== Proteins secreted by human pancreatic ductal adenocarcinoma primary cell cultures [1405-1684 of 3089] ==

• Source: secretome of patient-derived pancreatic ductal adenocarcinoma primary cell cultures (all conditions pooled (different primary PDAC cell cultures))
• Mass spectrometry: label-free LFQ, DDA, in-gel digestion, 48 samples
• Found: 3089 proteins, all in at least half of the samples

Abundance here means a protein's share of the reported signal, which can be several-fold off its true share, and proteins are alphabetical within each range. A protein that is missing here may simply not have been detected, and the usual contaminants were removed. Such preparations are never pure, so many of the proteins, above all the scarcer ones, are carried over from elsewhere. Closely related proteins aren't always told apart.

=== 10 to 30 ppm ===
ACAA2; ACYP1; ACYP2; ADM; AGL; AHNAK2; AKR1D1; ALAD; ALDH16A1; ANXA8; AP2A1; APRT.
ARFIP1; ARL3; ARMT1; ARPC1A; ASNS; ASPH; ATP6AP2; ATP6V1B2; ATP6V1E1; ATP6V1G1; ATXN2L; B4GAT1.
BROX; BTF3L4; BZW2; CASP3; CBFB; CCDC25; CD14; CDK1; CFDP1; CHCHD2; CIAO1; CKB.
CKS1B; CLNS1A; COA6; COL5A1; COL6A2; COL7A1; COLGALT1; COPS8; COPZ1; COX5A; CPM; CPVL.
CSDE1; CSTF1; CSTF3; CUL1; CUL4B; CUTC; CWC15; CXCL1; CXCL8; DCBLD2; DDX17; DFFA.
DLG1; DLST; DNAJA1; DNAJC3; DNM2; DPP7; DPP9; DPY30; DR1; ECPAS; EHBP1L1; EIF4A3.
ENO3; EPB41; EPB41L1; EPHA2; EPS15L1; ERC1; F3; FAM107B; FAM50A; FEN1; FNTA; FTO.
FXR1; GALNT1; GALNT7; GCN1; GNG12; GNPDA2; GNPTG; GOLGA3; GON7; GPHN; GPX1; GPX3.
GSTM2; H1-0; H6PD; HCFC1; HDDC3; HEBP1; HECTD1; HEXIM1; HMGA2; HMGCS1; HMGN3; HMOX2.
HNRNPA0; HNRNPUL1; HSD17B4; IARS2; IGFBP1; INPP1; IPO9; IST1; ISYNA1; ITGA2; ITPRID2; KIAA1217.
KLHL41; KYAT3; L1CAM; LARS1; LHPP; LIN7C; LIPA; LMO7; LPP; LRRC47; LSM1; LSM3.
LSM4; LYPLA2; LYZ; MAN1B1; MANSC1; MARS1; MCAM; MDK; MOV10; MPI; MRC2; MRTO4.
MT1F; MUC5B; MYH2/MYH1/MYH4; MYL3; NAA50; NACC1; NAGK; NAPG; NAPRT; NDRG1; NIT1; NOLC1.
NOP2; NOP58; NRBP1; NT5C2; NUDCD1; NUDT9; NUFIP2; OAT; OCIAD1; OGA; OSBP; OSMR.
PCK2; PDCD6; PDLIM7; PDXDC1; PFKM; PIN1; PITPNA; PITRM1; PLCB3; PLRG1; PMM2; POR.
PPAT; PPID; PPP1CC; PPP1R7; PPP4C; PRKAR1A; PROS1; PRRC2C; PRSS23; PTER; PTGR2; PURA.
PWP1; PXN; PYGM; QNG1; RAB1B; RAD50; RAE1; RALY; RBBP9; RIDA; ROBO4; ROCK2.
RPA3; RPIA; RPL13A/RPL13AP3; RPL34; RPL35A; RPL36A; RPL38; RPS13; RPS26/RPS26P11; RPS27L; RPS29; RPS6KA3.
RWDD1; S100A2; SART1; SART3; SCFD1; SDC1; SDF2L1; SDHA; SEC14L2; SEC24C; SEC31A; SEMA4G.
SEMA7A; SEPTIN10; SERF2; SETD7; SLC1A5; SMNDC1; SNRPB2; SNX1; SNX5; SPTB; SRP19; SRSF9.
STAM; STAMBP; STAU1; STX12; SUGT1; SULF2; SUPT5H; TAX1BP3; TFF3; TGFB1; TIGAR; TIMM10.
TIMM13; TJP2; TNFRSF21; TRNT1; TTC1; TTN; TUBB2A; TXLNA; UBAP2L; UBLCP1; UBQLN1; UFC1.
UFD1; UHRF2; UPF1; UQCRB; UQCRH; UROD; USP15; VAMP3; VAMP8; VCAM1; VPS28; VTA1.
WBP11; XDH; YAP1; ZNF706.